## TOMM34, Mitochondrial import receptor subunit TOM34 in Homo sapiens (entries 1 to 295 of 885)

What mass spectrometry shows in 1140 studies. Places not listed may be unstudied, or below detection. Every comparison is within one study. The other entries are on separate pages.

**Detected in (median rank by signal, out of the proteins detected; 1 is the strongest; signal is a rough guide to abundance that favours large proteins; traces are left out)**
germinal vesicle oocytes — rank 130 of 6000 (1 study)
2-cell embryo — rank 130 of 6100 (1 study)
ES-2 cells — rank 120 of 4800 (1 study)
VL-17A cells — rank 290 of 6100 (1 study)
blastocyst — rank 290 of 5800 (1 study)
1321N1 cells — rank 430 of 11000 (1 study)
oocytes — rank 190 of 1900 (1 study)
testis — rank 320 of 3900 (2 studies, 210 to 420)
143B cells — rank 350 of 4500 (1 study)
B-ALL cells — rank 230 of 1800 (1 study)
SK-MEL-147 cells — rank 500 of 8000 (1 study)
KURAMOCHI cells — rank 400 of 5100 (1 study)
HEK293A cells — rank 380 of 4400 (1 study)
OVSAHO cells — rank 410 of 5000 (1 study)
RKO cells — rank 440 of 5200 (9 studies, middle half 350 to 520)
TIG-3 cells — rank 510 of 6700 (1 study)
HEK293 Flp-In cells — rank 600 of 8400 (1 study)
SW480 and SW620 cells — rank 400 of 3700 (1 study)
BLM cells — rank 590 of 7700 (1 study)
SNU-C5 cells — rank 640 of 8000 (1 study)
SNU-C5 cells (Homo sapiens with Escherichia coli) — rank 690 of 9100 (1 study)
OECM-1 cells — rank 590 of 6700 (1 study)
LN-229 cells — rank 400 of 2900 (1 study)
JHOC-5 cells — rank 640 of 6900 (2 studies, 460 to 820)
A431 cells — rank 620 of 6200 (4 studies, 260 to 1600)
H1299 cells — rank 690 of 7300 (3 studies, 610 to 910)
SW480 cells — rank 660 of 6500 (9 studies, middle half 510 to 880)
HaCaT cells (Homo sapiens with Human alphaherpesvirus 1) — rank 620 of 5800 (1 study)
Caco-2 cells (Homo sapiens with Severe acute respiratory syndrome coronavirus 2) — rank 590 of 5100 (4 studies, 400 to 1100)
mammary epithelial and breast cancer cell lines — rank 550 of 4300 (1 study)
BT-474 cells — rank 640 of 5800 (4 studies, 490 to 1200)
BeWo b30 cells — rank 550 of 4000 (1 study)
SW1463 cells — rank 810 of 8600 (1 study)
RD cells (Homo sapiens with Enterovirus A71) — rank 450 of 2600 (1 study)
hTERT RPE-1 cells — rank 750 of 7100 (3 studies, 540 to 860)
glioma stem cells — rank 750 of 7000 (3 studies, 550 to 950)
Flp-In 293 cells — rank 810 of 7700 (1 study)
BJ-5ta cells — rank 740 of 6400 (1 study)
SEM cells — rank 840 of 8100 (1 study)
CHME3 cells — rank 570 of 3800 (1 study)
AC16 cells (Homo sapiens with Severe acute respiratory syndrome coronavirus 2) — rank 630 of 4400 (1 study)
colon cancer cells — rank 750 of 6100 (1 study)
colorectal cancer organoids — rank 760 of 6200 (3 studies, 450 to 1900)
MFM223 and MDA-MB-231 cells — rank 810 of 6900 (1 study)
HUVEC-CS cells — rank 750 of 5900 (1 study)
A375R cells — rank 730 of 5600 (1 study)
CaOV3 cells — rank 700 of 5000 (1 study)
luminal progenitor cells — rank 760 of 5800 (1 study)
HMC3 cells — rank 910 of 8100 (2 studies, 610 to 1200)
A375 cells — rank 770 of 5800 (15 studies, middle half 650 to 840)
pancreatic β-like cell spheroids — rank 500 of 2400 (1 study)
Patu-T cells — rank 540 of 2800 (1 study)
lymphoma cell lines — rank 990 of 9100 (1 study)
Hs 578T cells — rank 780 of 5600 (2 studies, 690 to 870)
SW620 cells — rank 740 of 5000 (6 studies, 410 to 1100)
U-87 MG cells — rank 750 of 5200 (4 studies, 500 to 1100)
RPMI-8226 cells — rank 750 of 4900 (3 studies, 620 to 1000)
LM2 cells — rank 930 of 7400 (1 study)
A431/CCKBR cells — rank 650 of 3500 (1 study)
T24 cells — rank 730 of 4400 (4 studies, 310 to 830)
DLD-1 cells — rank 720 of 4200 (8 studies, middle half 620 to 1200)
SQ20B cells — rank 640 of 3200 (1 study)
SIG-M5 cells — rank 860 of 5800 (1 study)
KM12SM cells — rank 940 of 6700 (1 study)
cholangiocytes — rank 1000 of 7500 (1 study)
anterior lens capsule — rank 860 of 5500 (1 study)
MDA-MB-231-LM2 cells — rank 890 of 5600 (1 study)
PC-3 cells — rank 910 of 5800 (10 studies, middle half 730 to 1000)
A2780 cells — rank 940 of 6100 (4 studies, 230 to 1600)
osteosarcoma cells — rank 1000 of 7100 (1 study)
RT-112 cells — rank 610 of 2600 (2 studies, 550 to 670)
NIH:OVCAR-3 cells — rank 850 of 4900 (1 study)
MDA-MB-231 cells — rank 780 of 4200 (37 studies, middle half 560 to 1100)
NT2-D1 cells — rank 840 of 4800 (1 study)
KCNR cells — rank 1100 of 8700 (1 study)
C-28/I2 cells — rank 760 of 3800 (1 study)
NB1 cells — rank 1100 of 8300 (2 studies, 1100 to 1200)
sperm — rank 630 of 2600 (9 studies, middle half 410 to 860)
PSN1 cells — rank 1200 of 8900 (1 study)
SK-N-SH cells (Homo sapiens with Severe acute respiratory syndrome coronavirus 2) — rank 850 of 4600 (1 study)
SCC61 cells — rank 720 of 3300 (1 study)
triple-negative breast cancer cells — rank 600 of 2300 (1 study)
Calu-3 cells (Homo sapiens with Severe acute respiratory syndrome coronavirus 2) — rank 1100 of 7400 (4 studies, 1000 to 1600)
bladder cancer cell lines — rank 890 of 4900 (1 study)
Mast97 cells — rank 1200 of 8700 (1 study)
HT-1080 cells — rank 900 of 5000 (5 studies, 620 to 1500)
IGROV1 cells — rank 920 of 5200 (1 study)
MD55A3 cells — rank 1100 of 7700 (1 study)
Huh7 cells (Homo sapiens with Severe acute respiratory syndrome coronavirus 2) — rank 990 of 5900 (2 studies, 340 to 1600)
HFFF-TERT fibroblasts (Homo sapiens with Vaccinia virus) — rank 1100 of 6900 (2 studies, 730 to 1400)
UM-UC-3 cells — rank 830 of 4100 (2 studies, 780 to 880)
AC16 cells — rank 1000 of 6500 (2 studies, 850 to 1200)
SKOV3-IP1 cells — rank 1000 of 6300 (1 study)
U2OS cells — rank 920 of 5000 (19 studies, middle half 680 to 1000)
KYSE-270 cells — rank 1200 of 8300 (1 study)
BT-20 cells — rank 1000 of 6000 (2 studies, 930 to 1100)
HFFF-TERT fibroblasts — rank 1100 of 6900 (2 studies, 740 to 1500)
SK-MEL-28 cells — rank 1400 of 11000 (1 study)
PC-3 and PC-3M cells — rank 680 of 2600 (1 study)
Huh1 cells — rank 1000 of 5900 (2 studies, 900 to 1100)
LS180 cells — rank 1400 of 11000 (1 study)
RPE1 cells — rank 750 of 3000 (5 studies, 400 to 910)
glioblastoma stem cells — rank 790 of 3400 (1 study)
SUIT-2.028 cells — rank 570 of 1700 (1 study)
semen — rank 580 of 1800 (1 study)
HT-29 cells — rank 1200 of 7100 (6 studies, 800 to 1800)
Hs 766T cells — rank 670 of 2400 (2 studies, 640 to 710)
MCF7 and T47D cells — rank 1200 of 7400 (1 study)
SUM159PT cells — rank 1000 of 5600 (6 studies, 440 to 1800)
HAP1 cells — rank 1200 of 7000 (12 studies, middle half 930 to 1500)
H1792 cells — rank 750 of 2900 (1 study)
LP-1 cells — rank 1300 of 8100 (1 study)
aortic smooth muscle cells — rank 1000 of 5300 (1 study)
COR-L24 cells — rank 1300 of 8500 (1 study)
WPMY-1 cells — rank 780 of 3100 (1 study)
KM12 cells — rank 1000 of 5500 (2 studies, 610 to 1500)
iPSC-derived cardiac cells — rank 1200 of 6800 (1 study)
LS174T cells — rank 980 of 4700 (2 studies, 910 to 1000)
SCC13 cells — rank 940 of 4400 (1 study)
KG-1 cells — rank 1100 of 6000 (1 study)
1BR3-hTERT cells — rank 1200 of 7400 (1 study)
OCI-Ly1 cells — rank 1300 of 7900 (1 study)
EBC-1 cells — rank 1000 of 5000 (2 studies, 450 to 1600)
pancreatic cancer cell lines — rank 860 of 3500 (1 study)
KMS-34 cells — rank 990 of 4700 (1 study)
SU.86.86 cells — rank 1300 of 7900 (1 study)
keratinocytes — rank 940 of 4200 (5 studies, 140 to 1500)
Ramos cells — rank 980 of 4500 (5 studies, 860 to 1900)
293T cells (Homo sapiens with Severe acute respiratory syndrome coronavirus 2) — rank 1300 of 7600 (1 study)
GSC456 glioblastoma stem cells — rank 1200 of 7000 (1 study)
Calu-3 cells — rank 1300 of 7400 (2 studies, 1000 to 1500)
HSC-6 cells — rank 840 of 3200 (1 study)
SaOS-2 cells — rank 1100 of 5400 (2 studies, 960 to 1200)
HepG2 cells — rank 1100 of 6000 (20 studies, middle half 880 to 1600)
embryoid bodies — rank 1200 of 7200 (1 study)
low-grade serous ovarian carcinoma cell lines — rank 1100 of 5500 (1 study)
Caco-2 cells — rank 1000 of 4900 (6 studies, 440 to 2300)
HBEC3-KT cells — rank 1000 of 4600 (1 study)
QBI-293 cells — rank 1200 of 7000 (1 study)
GP2d cells — rank 1200 of 6200 (1 study)
RC-K8 cells — rank 1300 of 7800 (1 study)
HD-MB03 cells — rank 990 of 4300 (2 studies, 540 to 1400)
DKFZ-BT40 cells — rank 1100 of 5600 (1 study)
SK-N-BE(2)-C cells — rank 1000 of 4700 (1 study)
mobilized peripheral blood CD34+ cells — rank 1400 of 8300 (1 study)
MAST109 cells — rank 1400 of 8700 (1 study)
RS4;11 cells — rank 1200 of 5800 (1 study)
NCH82 cells — rank 770 of 2600 (1 study)
HEK293T cells (Homo sapiens with Human immunodeficiency virus 2) — rank 430 of 820 (1 study)
SK-MEL-2 cells — rank 1200 of 6600 (1 study)
stem cell-derived islets — rank 1000 of 4700 (1 study)
Huh7 cells (Homo sapiens with SARS coronavirus) — rank 1200 of 6500 (1 study)
brain organoids (Homo sapiens with Oropouche virus) — rank 1100 of 5200 (1 study)
PL-21 cells — rank 1200 of 5700 (1 study)
BxPC-3 cells — rank 900 of 3300 (3 studies, 430 to 900)
IMR-90 cells — rank 1300 of 7500 (1 study)
HCT-15 cells — rank 1200 of 5900 (2 studies, 1000 to 1300)
BEAS-2B cells — rank 1100 of 5100 (2 studies, 1000 to 1200)
HEK293T cells — rank 1100 of 4900 (49 studies, middle half 880 to 1300)
Huh7 cells — rank 1300 of 7300 (10 studies, middle half 1000 to 1600)
ovarian tumor — rank 1300 of 7300 (3 studies, 1100 to 2800)
H441 cells — rank 1400 of 7700 (2 studies, 1200 to 1600)
OCI-AML2 cells — rank 1100 of 5200 (2 studies, 1000 to 1300)
intrahepatic cholangiocarcinoma cell lines — rank 820 of 2700 (1 study)
HCT116 cells — rank 1100 of 5100 (34 studies, middle half 920 to 1400)
SW1990 cells — rank 1300 of 7000 (1 study)
hCMEC/D3 cells — rank 1200 of 5500 (2 studies, 1000 to 1300)
HaCaT cells — rank 910 of 3200 (8 studies, middle half 730 to 1300)
mature monocyte-derived dendritic cells (Homo sapiens with human herpesvirus 2) — rank 990 of 3800 (1 study)
ovarian clear cell carcinoma cells — rank 1300 of 6100 (1 study)
iPSC-derived midbrain progenitor cells — rank 1300 of 6700 (1 study)
AsPC-1 cells — rank 1200 of 5300 (2 studies, 1100 to 1200)
EGI-1 cells — rank 1200 of 5800 (1 study)
JSQ-3 cells — rank 920 of 3300 (1 study)
NCI-H23 cells — rank 1300 of 6100 (2 studies, 1100 to 1500)
BT40 cells — rank 1100 of 4600 (1 study)
T2 cells — rank 1100 of 4700 (1 study)
SiHa cells (Homo sapiens with Human papillomavirus type 16) — rank 1000 of 3900 (1 study)
dermal microvascular endothelial cells — rank 1300 of 6700 (2 studies, 820 to 1800)
kidney tubular epithelial cells — rank 1600 of 9200 (1 study)
NT2 cells — rank 1300 of 6100 (2 studies, 1200 to 1400)
HGEK-16 gingival keratinocytes — rank 920 of 3100 (1 study)
cancer cell lines — rank 1400 of 6900 (2 studies, 730 to 2000)
jejunal enteroids — rank 1400 of 6700 (1 study)
SW1710 cells — rank 830 of 2500 (1 study)
JJN-3 cells — rank 1500 of 8400 (1 study)
TEX cells — rank 1400 of 6800 (1 study)
mammary xenograft tumor (Homo sapiens with Mus musculus) — rank 1500 of 8100 (1 study)
DU145 cells — rank 1300 of 6200 (2 studies, 1000 to 1600)
neural progenitor cells — rank 1400 of 7300 (3 studies, 1200 to 1800)
HPAF-II cells — rank 870 of 2700 (3 studies, 780 to 1200)
iPSC-derived dopaminergic neurons — rank 1600 of 8800 (1 study)
HL-60 cells — rank 1300 of 5500 (4 studies, 930 to 1700)
Panc-1 cells — rank 1300 of 5900 (7 studies, 890 to 2600)
iPSC-derived astrocytes (Homo sapiens with JC polyomavirus) — rank 1500 of 7600 (1 study)
neural stem cells — rank 1500 of 8400 (2 studies, 1000 to 2100)
NCI-H1568 cells — rank 1400 of 7200 (1 study)
prostate cancer cells — rank 1400 of 7100 (3 studies, 370 to 2300)
urothelial tumor cells — rank 1000 of 3700 (1 study)
LS1034 cells — rank 1500 of 7900 (1 study)
MIA PaCa-2 cells — rank 1200 of 5100 (13 studies, middle half 1100 to 1300)
Caki-1 cells — rank 900 of 2800 (2 studies, 890 to 910)
NCI-H1975 cells — rank 1300 of 5500 (2 studies, 930 to 1600)
monocyte-derived mature dendritic cells (Homo sapiens with Human alphaherpesvirus 2) — rank 1100 of 3900 (1 study)
ML-2 cells — rank 1300 of 5800 (1 study)
JeKo-1 cells — rank 1300 of 5500 (1 study)
U937 cells — rank 1300 of 5400 (6 studies, 750 to 1800)
T-REx-293 cells — rank 1400 of 7100 (2 studies, 1400 to 1500)
LX-2 cells — rank 1500 of 7300 (2 studies, 960 to 2000)
HEK293 cells — rank 1300 of 5900 (49 studies, middle half 1100 to 1700)
honeycomb cyst airway — rank 1000 of 3500 (1 study)
SK-N-BE(2) cells — rank 1400 of 6600 (2 studies, 1300 to 1500)
tumor pericytes — rank 1300 of 5600 (1 study)
HEK293T cells (Homo sapiens with Human immunodeficiency virus 1) — rank 490 of 800 (1 study)
NCI-H2030 cells — rank 1300 of 5600 (2 studies, 1100 to 1500)
iPSC-derived neurons — rank 1400 of 6900 (5 studies, 600 to 4200)
BE(2)-C cells — rank 1300 of 5400 (2 studies, 1200 to 1400)
MO3.13 cells — rank 860 of 2400 (2 studies, 820 to 900)
HGEK-16 gingival keratinocytes (Homo sapiens with Aggregatibacter aphrophilus) — rank 1000 of 3300 (1 study)
SUIT-2 cells — rank 840 of 2300 (2 studies, 820 to 860)
HGEK-16 gingival keratinocytes (Homo sapiens with Aggregatibacter aphrophilus with Aggregatibacter actinomycetemcomitans) — rank 1000 of 3300 (1 study)
MDA-MB-436 cells — rank 710 of 1600 (1 study)
GAMG cells — rank 1500 of 7000 (2 studies, 1300 to 1600)
urothelial tumoroids — rank 1100 of 3800 (1 study)
mature monocyte-derived dendritic cells — rank 1100 of 3800 (1 study)
mesangial cells — rank 1500 of 6800 (1 study)
U1 cells (Homo sapiens with Human immunodeficiency virus 1) — rank 1400 of 6400 (1 study)
H4 neuroglioma cells — rank 1000 of 3500 (1 study)
induced pluripotent stem cells — rank 1500 of 7300 (17 studies, middle half 1400 to 1700)
leukemic stem/progenitor cells — rank 1600 of 7800 (1 study)
BT-549 cells — rank 1400 of 5900 (4 studies, 1100 to 1800)
A1847 cells — rank 1200 of 4400 (1 study)
monocyte-derived mature dendritic cells — rank 1100 of 3900 (1 study)
pancreatic ductal adenocarcinoma cells — rank 680 of 1400 (1 study)
Expi293F cells — rank 1100 of 3400 (1 study)
KM12C cells — rank 1500 of 6800 (1 study)
MRC-5 cells (Homo sapiens with Simian adenovirus Y25 with Severe acute respiratory syndrome coronavirus 2) — rank 1400 of 5900 (1 study)
SK-BR-3 cells — rank 1400 of 5600 (3 studies, 1100 to 1900)
SK-OV-3 cells — rank 1100 of 3400 (6 studies, 200 to 1600)
OE33 cells — rank 1200 of 4600 (2 studies, 670 to 1800)
granulosa cells — rank 1200 of 4000 (4 studies, 960 to 1300)
K562 cells — rank 1400 of 5900 (23 studies, middle half 1200 to 1600)
HMy2.C1R cells — rank 1600 of 7700 (1 study)
fibroblasts (Homo sapiens with human cytomegalovirus) — rank 1500 of 6600 (1 study)
glioblastoma cells — rank 1500 of 6400 (5 studies, 480 to 3800)
HEL92.1.7 cells — rank 1400 of 5800 (1 study)
H9 embryonic stem cells — rank 1200 of 4600 (1 study)
small airway — rank 950 of 2600 (1 study)
MEL202 R625G-DEG cells — rank 1700 of 7900 (1 study)
neuroblastoma cells — rank 970 of 2700 (2 studies, 420 to 1500)
endometrium — rank 1200 of 4000 (1 study)
OCI-AML5 cells — rank 1400 of 5900 (1 study)
HPNE cells — rank 1300 of 4900 (1 study)
dental pulp stem cells — rank 1200 of 4400 (1 study)
giant cell tumor of bone cells — rank 1600 of 7000 (1 study)
OVCAR-8 cells — rank 1500 of 6000 (3 studies, 1200 to 1500)
aortic endothelial cells — rank 1700 of 8600 (1 study)
RPTEC/TERT1 cells — rank 1100 of 3300 (2 studies, 990 to 1200)
EA.hy926 cells — rank 1700 of 7900 (2 studies, 960 to 2400)
brain endothelial cells — rank 1700 of 8500 (1 study)
ERα-CALUX cells — rank 1300 of 4700 (1 study)
ECRF24 cells — rank 1100 of 3300 (1 study)
gastric cancer cell lines — rank 1600 of 7500 (1 study)
HFE145 cells — rank 930 of 2400 (1 study)
22Rv1 cells — rank 1400 of 5100 (8 studies, middle half 1300 to 1800)
MRC-5 cells — rank 1300 of 4700 (2 studies, 1100 to 1600)
SK-N-BE(2) cells (Homo sapiens with Human alphaherpesvirus 3) — rank 1400 of 5600 (1 study)
Panc 10.05 cells — rank 1400 of 5500 (1 study)
LNCaP AI cells — rank 1600 of 6700 (1 study)
LNCaP cells — rank 1500 of 6000 (7 studies, 700 to 2300)
N/TERT keratinocytes — rank 1300 of 4700 (1 study)
HepAD38 cells — rank 1300 of 4400 (1 study)
teratoma — rank 1100 of 3400 (1 study)
trophoblast stem cells — rank 1400 of 5200 (2 studies, 910 to 1900)
SW48 cells — rank 1100 of 3400 (1 study)
HCC1937 cells — rank 1200 of 4100 (1 study)
hESC-derived organoids — rank 1600 of 7200 (1 study)
A549-ACE2 cells (Homo sapiens with Severe acute respiratory syndrome coronavirus 2) — rank 1500 of 5700 (3 studies, 1200 to 3700)
ChiPS4 cells — rank 1200 of 3900 (1 study)
naive pluripotent stem cells — rank 1300 of 4300 (1 study)
786-O cells — rank 920 of 2200 (1 study)
Huh7 cells (Homo sapiens with MERS coronavirus) — rank 1600 of 6900 (1 study)
DAOY cells — rank 1500 of 5900 (2 studies, 1400 to 1700)
mature monocyte-derived dendritic cells (Homo sapiens with human herpesvirus 1) — rank 1200 of 3800 (1 study)
HGEK-16 gingival keratinocytes (Homo sapiens with Aggregatibacter actinomycetemcomitans) — rank 1100 of 3300 (1 study)
MEG-01 cells — rank 1700 of 7300 (2 studies, 1400 to 2000)
SH-SY5Y cells — rank 1700 of 7300 (14 studies, middle half 1500 to 2000)
SU-DIPGXIII cells — rank 1000 of 2600 (1 study)
OKF6/TERT1 cells — rank 1300 of 4100 (1 study)
rectal cancer — rank 1300 of 4000 (1 study)
SKM-1 cells — rank 1600 of 6000 (1 study)
CA1 region of hippocampus — rank 1500 of 5300 (1 study)
hippocampal graft (Homo sapiens with Mus musculus) — rank 1800 of 7600 (1 study)
nasal epithelium ALI culture — rank 1300 of 4300 (1 study)
renal proximal tubular epithelial cells — rank 1800 of 7500 (1 study)